## Akkermansia muciniphila assimilatory sulfite reductase (NADPH) (Amuc_0631)

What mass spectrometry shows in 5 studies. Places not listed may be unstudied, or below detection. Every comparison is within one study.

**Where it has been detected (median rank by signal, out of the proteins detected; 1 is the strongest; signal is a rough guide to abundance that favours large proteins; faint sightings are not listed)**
- cultured cells: rank 240 of 710 (3 studies, 130 to 290)
- feces (Mus musculus with Bacteroides caecimuris with Akkermansia muciniphila): rank 1800 of 3900 (1 study)

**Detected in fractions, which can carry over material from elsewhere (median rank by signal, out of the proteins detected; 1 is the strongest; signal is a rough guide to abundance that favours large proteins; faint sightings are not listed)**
- cultured cells, EV-free supernatant: rank 160 of 1000 (1 study)

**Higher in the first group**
- added Akkermansia muciniphila vs Bacteroides caecimuris alone, in control mice, in feces of gnotobiotic mice colonized with Bacteroides caecimuris: quantified only in wild type, +Akkermansia (n=6)
- added Akkermansia muciniphila vs Bacteroides caecimuris alone, in Hsp60-deleted mice, in feces of gnotobiotic mice colonized with Bacteroides caecimuris: quantified only in Hsp60 deletion, +Akkermansia (n=6)

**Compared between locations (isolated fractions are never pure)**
- extracellular vesicles vs EV-free supernatant, in secreted fractions of Akkermansia muciniphila culture medium: 1500x lower (n=3)